DDB1 (CPSF_A domain-containing protein), Cavia porcellus

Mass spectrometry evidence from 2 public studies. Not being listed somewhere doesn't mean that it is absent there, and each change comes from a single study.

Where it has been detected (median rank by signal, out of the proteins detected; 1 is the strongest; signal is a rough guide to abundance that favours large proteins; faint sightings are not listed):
retina — no. 130 of 6600 (1 study)
choroid — no. 130 of 6700 (1 study)
sclera — no. 150 of 6100 (1 study)
cochlea — no. 440 of 1300 (1 study)